## Mus musculus Cd44 CD44 antigen (entries 1 to 249 of 498)

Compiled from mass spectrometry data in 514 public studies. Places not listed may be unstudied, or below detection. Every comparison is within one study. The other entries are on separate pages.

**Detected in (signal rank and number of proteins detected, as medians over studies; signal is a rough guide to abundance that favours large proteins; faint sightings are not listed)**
cecal submucosal edema	no. 93 of 2100 (1 study)
mast cells	no. 170 of 6600 (1 study)
Hoxb8-derived neutrophils	no. 130 of 3900 (1 study)
liver-recruited macrophages	no. 150 of 4600 (1 study)
tenocytes	no. 220 of 6200 (1 study)
γδT17 cells	no. 230 of 6100 (1 study)
Hoxb8 progenitor cells	no. 210 of 4800 (1 study)
J774A.1 cells	no. 280 of 5900 (1 study)
gonadal white adipocytes	no. 320 of 7600 (1 study)
urine	no. 78 of 420 (7 studies, 62 to 120)
blood myeloid cells	no. 300 of 6000 (1 study)
hepatoma cells	no. 360 of 8600 (1 study)
alveolar macrophages	no. 270 of 4000 (1 study)
immortalized bone marrow-derived macrophages	no. 330 of 4400 (5 studies, 230 to 2900)
ML-1 cells	no. 420 of 7000 (1 study)
pancreatic cancer cells	no. 430 of 7100 (1 study)
pelvis	no. 400 of 6100 (1 study)
splenic red pulp macrophages	no. 450 of 6400 (1 study)
ascites	no. 230 of 1500 (2 studies, 200 to 260)
forearm bone	no. 470 of 6400 (1 study)
CLU177 cells	no. 380 of 4100 (1 study)
peritoneal macrophages	no. 560 of 6800 (1 study)
spinal cord macrophages	no. 630 of 8400 (1 study)
IMG microglial cells	no. 610 of 7700 (2 studies, 380 to 830)
femur	no. 420 of 3700 (2 studies, 330 to 510)
KP-1 cells	no. 430 of 3600 (1 study)
intestinal crypts	no. 440 of 3800 (2 studies, 400 to 480)
monocytic MDSCs	no. 320 of 1900 (1 study)
renal proximal tubule cells	no. 340 of 2000 (1 study)
bone marrow neutrophils	no. 460 of 3700 (4 studies, 150 to 970)
osteoclasts	no. 490 of 3400 (1 study)
activated B cells	no. 750 of 7800 (2 studies, 680 to 810)
peritoneal mast cells	no. 580 of 4700 (1 study)
synovial fluid	no. 390 of 2000 (1 study)
bone marrow	no. 460 of 2600 (5 studies, 110 to 980)
bone marrow-derived dendritic cells	no. 480 of 2900 (2 studies, 330 to 620)
spleen	no. 730 of 6600 (11 studies, middle half 660 to 1200)
BMA3.1A7 cells	no. 680 of 5500 (1 study)
cerebrospinal fluid	no. 400 of 1900 (4 studies, 310 to 480)
C2C12 myotubes	no. 560 of 3600 (3 studies, 300 to 1900)
hematopoietic progenitor cells	no. 760 of 6600 (1 study)
cultured microglia	no. 790 of 7000 (1 study)
macrophages	no. 700 of 5500 (2 studies, 540 to 850)
Pfa1 cells	no. 610 of 4100 (1 study)
blood plasma	no. 280 of 830 (11 studies, middle half 250 to 330)
peritoneal exudate cells	no. 660 of 4700 (1 study)
bone marrow-derived macrophages (Mus musculus with Mycobacterium avium)	no. 450 of 2100 (1 study)
Hoxb8-derived macrophages	no. 640 of 4300 (1 study)
bone marrow-derived macrophages	no. 650 of 4300 (12 studies, middle half 400 to 960)
Pfa1 embryonic fibroblasts	no. 440 of 1900 (1 study)
calvaria	no. 690 of 4600 (1 study)
MC3T3 cells	no. 230 of 480 (1 study)
embryonic fibroblasts	no. 730 of 5000 (25 studies, middle half 400 to 1200)
paw skin	no. 880 of 6900 (2 studies, 700 to 1100)
Hepa 1-6 cells	no. 840 of 6100 (2 studies, 540 to 1100)
lineage-negative bone marrow cells	no. 690 of 4000 (1 study)
AML cells	no. 820 of 5600 (1 study)
NCU10K cells	no. 660 of 3600 (1 study)
hematopoietic stem cells	no. 800 of 5100 (2 studies, 740 to 860)
bone marrow-derived dendritic cells (Mus musculus with Murine coronavirus)	no. 570 of 2600 (1 study)
blood serum	no. 350 of 950 (2 studies, 280 to 420)
blood basophils	no. 680 of 3700 (1 study)
myeloid-derived suppressor cells	no. 210 of 340 (1 study)
primary myoblasts	no. 810 of 5000 (2 studies, 470 to 1200)
podocytes	no. 990 of 7400 (1 study)
muscle stem cells	no. 880 of 5900 (2 studies, 320 to 1400)
natural killer cells	no. 790 of 4600 (1 study)
bone marrow inflammatory monocytes	no. 950 of 6700 (1 study)
Hoxb8-FL cells	no. 600 of 2600 (1 study)
E0771 cells	no. 930 of 6000 (1 study)
bone marrow monocytes	no. 770 of 4100 (1 study)
intestine	no. 1100 of 7800 (2 studies, 960 to 1200)
calvarial osteoblasts	no. 840 of 4800 (1 study)
muscle satellite cells	no. 640 of 2700 (1 study)
jejunum	no. 1100 of 7600 (2 studies, 590 to 1600)
blood progenitor cells	no. 1100 of 8300 (1 study)
stomach	no. 1100 of 7700 (3 studies, 990 to 1300)
3T3-L1 adipocytes	no. 710 of 3000 (1 study)
fetal liver HSPCs	no. 810 of 3800 (1 study)
RIL-175 cells	no. 570 of 1900 (1 study)
pancreatic cancer organoids	no. 940 of 5100 (1 study)
lung tumor-derived cells	no. 560 of 1800 (1 study)
BV-2 cells	no. 1000 of 6000 (5 studies, 730 to 2600)
MPC3 cells	no. 690 of 2500 (1 study)
NIH-3T3 cells	no. 970 of 4900 (7 studies, 640 to 2200)
large intestine	no. 1200 of 7300 (1 study)
fibroblasts	no. 1100 of 6400 (2 studies, 650 to 1600)
kidney abscess (Mus musculus with Staphylococcus aureus)	no. 640 of 2100 (1 study)
lung tumor	no. 1100 of 5500 (1 study)
bronchoalveolar lavage fluid	no. 610 of 1900 (2 studies, 100 to 1100)
periodontal ligament	no. 320 of 500 (1 study)
intestinal epithelial cells	no. 1200 of 7300 (1 study)
B16-F10 cells	no. 1200 of 7400 (1 study)
CT26 cells	no. 670 of 2100 (1 study)
Ba/F3 cells	no. 1000 of 4900 (3 studies, 730 to 1500)
thoracic aorta	no. 1300 of 7900 (1 study)
hippocampal slice culture	no. 620 of 1800 (1 study)
TtT/GF cells	no. 650 of 2000 (1 study)
RAW264.7 cells	no. 1000 of 4900 (5 studies, 510 to 1300)
preosteoclasts	no. 1100 of 5600 (1 study)
cornea	no. 470 of 880 (1 study)
Y1 cells	no. 930 of 3400 (1 study)
lens fiber cells	no. 770 of 2300 (1 study)
lung neutrophils	no. 1000 of 4000 (2 studies, 580 to 1500)
pericytes	no. 1200 of 5000 (1 study)
skin	no. 860 of 2700 (3 studies, 840 to 1100)
CD8+ T cells	no. 1300 of 6600 (13 studies, middle half 950 to 1600)
submandibular gland	no. 1000 of 3900 (1 study)
cecal contents (microbial community with Mus musculus)	no. 720 of 1800 (1 study)
immortalized macrophages	no. 1000 of 3400 (2 studies, 640 to 1400)
cortical astrocytes	no. 1100 of 3900 (2 studies, 520 to 1600)
kidney medullary cells	no. 1100 of 4200 (1 study)
abscess interface (Mus musculus with Staphylococcus aureus)	no. 820 of 2200 (1 study)
MutuDC cells	no. 1400 of 6400 (1 study)
T-cell blasts	no. 1100 of 4100 (1 study)
dorsal root ganglion	no. 1600 of 7900 (3 studies, 1600 to 1800)
mIMCD-3 cells	no. 1300 of 5100 (2 studies, 740 to 1800)
C2C12 cells	no. 1400 of 6100 (2 studies, 750 to 2000)
KPK cells	no. 1100 of 3700 (1 study)
cornea (Mus musculus with Homo sapiens)	no. 530 of 830 (1 study)
nucleus pulposus	no. 1200 of 4300 (1 study)
bone marrow stromal cells	no. 530 of 800 (1 study)
C2C12 myoblasts	no. 770 of 1700 (1 study)
lung	no. 1300 of 5000 (19 studies, middle half 990 to 2300)
iKras PDAC cells	no. 1400 of 5100 (1 study)
small cell lung cancer cells	no. 1400 of 5700 (1 study)
cytotoxic T cells	no. 1600 of 6600 (5 studies, 1400 to 2000)
sciatic nerve	no. 1600 of 6400 (5 studies, 780 to 2000)
reprogrammed hepatocytes	no. 1200 of 3800 (1 study)
MEF cells	no. 1400 of 5100 (1 study)
skin fibroblasts	no. 1400 of 5400 (1 study)
lymph node fibroblastic reticular cells	no. 1000 of 2800 (1 study)
LM3 cells	no. 1500 of 5800 (1 study)
cardiac outflow tract	no. 1600 of 6200 (1 study)
cortico-hippocampal neurons	no. 1200 of 3800 (1 study)
hippocampal neurons	no. 1700 of 7300 (2 studies, 1100 to 2400)
saliva	no. 1100 of 2700 (1 study)
LLC cells	no. 1500 of 5500 (1 study)
pulmonary artery smooth muscle cells	no. 970 of 2200 (1 study)
forepaw	no. 1200 of 3500 (1 study)
colon epithelium (Mus musculus with Citrobacter rodentium)	no. 1700 of 6300 (1 study)
proximal colon	no. 1600 of 5900 (1 study)
AML12 cells	no. 1400 of 4100 (3 studies, 570 to 2700)
superior mesenteric artery	no. 1100 of 2400 (1 study)
midbrain	no. 1600 of 5100 (1 study)
LSK hematopoietic stem and progenitor cells	no. 870 of 1500 (1 study)
tendon	no. 1100 of 2300 (1 study)
cortex	no. 1800 of 6700 (1 study)
cortical projection neurons	no. 870 of 1400 (1 study)
back skin	no. 1400 of 3600 (1 study)
spinal cord stem cell cultures	no. 2000 of 7700 (1 study)
cancer-associated fibroblasts	no. 1800 of 5500 (1 study)
mammary tumor cells	no. 1300 of 2800 (2 studies, 1200 to 1300)
subcutaneous white adipose tissue	no. 1900 of 6100 (3 studies, 1900 to 2300)
microglia	no. 1300 of 2800 (3 studies, 240 to 2800)
pancreatic islets	no. 2300 of 8400 (3 studies, 1600 to 2900)
CD4+ T cells	no. 2000 of 6600 (8 studies, middle half 1400 to 2300)
epididymal white adipose tissue	no. 2100 of 6700 (2 studies, 1500 to 2700)
aortic root	no. 1300 of 2400 (1 study)
neural retina	no. 2000 of 6200 (2 studies, 1500 to 2500)
skeletal muscle	no. 2100 of 6500 (3 studies, 710 to 3100)
cecum	no. 1700 of 4200 (1 study)
reticulocytes	no. 1300 of 2700 (1 study)
small intestine	no. 2200 of 6900 (1 study)
B cells	no. 2100 of 6000 (3 studies, 1900 to 2500)
sublingual gland	no. 1700 of 3900 (1 study)
leukemia stem cells	no. 2100 of 6100 (2 studies, 1200 to 3000)
B16 cells	no. 2000 of 5600 (1 study)
colon epithelial cells	no. 1900 of 4700 (5 studies, 810 to 2800)
retina	no. 1800 of 4500 (9 studies, middle half 1400 to 1900)
thymus	no. 2400 of 7900 (2 studies, 2100 to 2800)
back skin dermis	no. 1200 of 1900 (1 study)
preMegE bone marrow progenitors	no. 1800 of 4200 (1 study)
visceral adipose tissue	no. 2300 of 6300 (2 studies, 1900 to 2600)
spinal cord	no. 1700 of 3400 (4 studies, 670 to 3200)
colon	no. 1800 of 3900 (7 studies, 880 to 3300)
N9 microglia	no. 2400 of 6300 (1 study)
cerebellum	no. 2300 of 6000 (6 studies, 1100 to 3600)
MH22a cells	no. 2400 of 6300 (1 study)
neuroblastoma tumor	no. 2800 of 8200 (2 studies, 2400 to 3200)
lymph node T cells	no. 2600 of 7000 (1 study)
RAW264.7 cells (Mus musculus with Streptococcus suis)	no. 1600 of 2800 (1 study)
lung adenocarcinoma cells	no. 2300 of 5500 (1 study)
activated splenocytes	no. 2200 of 5000 (1 study)
distal colon	no. 2400 of 6000 (1 study)
preCFU-E bone marrow progenitors	no. 2100 of 4400 (1 study)
ileum	no. 2500 of 6100 (1 study)
small intestine epithelium	no. 2300 of 4900 (1 study)
gonadal adipose tissue	no. 2700 of 6400 (1 study)
aorta	no. 2200 of 4400 (3 studies, 1700 to 2800)
lung fibroblasts	no. 2900 of 7100 (1 study)
mammary xenograft tumor (Homo sapiens with Mus musculus)	no. 3100 of 8100 (1 study)
Th17 cells	no. 2400 of 4600 (2 studies, 1500 to 3200)
intestinal organoids	no. 2600 of 5300 (2 studies, 1300 to 3800)
Th2 cells	no. 3000 of 7200 (2 studies, 2600 to 3400)
gastric epithelial cells	no. 2400 of 4400 (1 study)
bone marrow pro/pre-B cells	no. 2300 of 4200 (1 study)
subcutaneous adipose tissue	no. 2900 of 6200 (2 studies, 2400 to 3400)
granulosa cells	no. 2100 of 3200 (1 study)
hippocampus	no. 3000 of 6600 (11 studies, middle half 2400 to 3300)
marginal zone B cells	no. 2600 of 4900 (1 study)
splenic marginal zone B cells	no. 2600 of 4900 (1 study)
T cells	no. 2900 of 6100 (3 studies, 1600 to 3600)
lens	no. 2100 of 3200 (1 study)
spleen B cells	no. 2900 of 5900 (2 studies, 2700 to 3100)
cortical neurons	no. 3200 of 6900 (1 study)
induced regulatory T cells	no. 2300 of 3800 (1 study)
bEnd.3 cells	no. 2800 of 5300 (2 studies, 2700 to 2900)
neural stem cells	no. 2500 of 4000 (1 study)
liver sinusoidal endothelial cells	no. 3100 of 6500 (1 study)
GT1-7 cells	no. 2400 of 3700 (1 study)
liver	no. 3100 of 6000 (29 studies, middle half 2000 to 3600)
colon (Mus musculus with Citrobacter rodentium)	no. 2800 of 4700 (1 study)
soleus muscle	no. 2800 of 4500 (4 studies, 920 to 3300)
adipose tissue	no. 3400 of 6500 (1 study)
circle of Willis	no. 2700 of 4000 (1 study)
heart	no. 3100 of 5500 (7 studies, 1800 to 4200)
hypothalamus	no. 3500 of 6700 (4 studies, 2800 to 4300)
brown adipose tissue	no. 3400 of 6000 (3 studies, 2700 to 3800)
testis	no. 4100 of 8600 (1 study)
diaphragm	no. 3500 of 6100 (1 study)
activated CD4+ T cells	no. 3100 of 4400 (1 study)
cerebral cortex	no. 3900 of 6900 (4 studies, 3200 to 4700)
brain	no. 4100 of 7400 (9 studies, middle half 3600 to 4700)
hepatocytes	no. 3700 of 5800 (2 studies, 2200 to 5200)
prefrontal cortex	no. 4000 of 6400 (1 study)
cardiomyocytes	no. 3700 of 5500 (1 study)
NSC-34 cells	no. 4000 of 6300 (1 study)
ovary	no. 4300 of 6900 (2 studies, 3500 to 5100)
pancreas	no. 4900 of 7900 (1 study)
striatum	no. 4600 of 6700 (2 studies, 3900 to 5200)
kidney	no. 5900 of 9400 (2 studies, 4700 to 7200)

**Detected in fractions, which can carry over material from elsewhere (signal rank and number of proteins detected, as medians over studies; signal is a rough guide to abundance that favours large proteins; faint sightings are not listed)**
M1 myeloid leukemia cells, cell surface	no. 8 of 800 (1 study)
pancreatic cancer cells, cell surface	no. 18 of 590 (1 study)
embryonic fibroblasts, cell surface	no. 22 of 570 (1 study)
hepatic stellate cells, membranes	no. 62 of 3900 (1 study)
splenic dendritic cells, plasma membrane	no. 49 of 1400 (1 study)
4T1 cells, small extracellular vesicles	no. 81 of 3300 (2 studies, 53 to 110)
T-cell blasts, exosomes	no. 82 of 3100 (1 study)
bone marrow, membranes	no. 150 of 8500 (1 study)
E0771 LM2 cells, plasma membrane	no. 98 of 3300 (1 study)
B16-F1 cells, extracellular vesicles	no. 69 of 1500 (1 study)
8661 pancreatic cancer cells, culture medium	no. 96 of 2600 (1 study)
MH-S cells, extracellular vesicles	no. 130 of 4300 (1 study)
B16-F1R2 cells, extracellular vesicles	no. 82 of 1500 (1 study)
bone marrow neutrophils, neutrophil extracellular traps (Mus musculus with SFTS virus)	no. 140 of 4200 (1 study)
9091 pancreatic cancer cells, culture medium	no. 120 of 2700 (1 study)
HCA1 hepatocellular carcinoma cells, extracellular vesicles	no. 53 of 560 (1 study)
embryonic fibroblasts, culture medium	no. 110 of 2300 (2 studies, 88 to 120)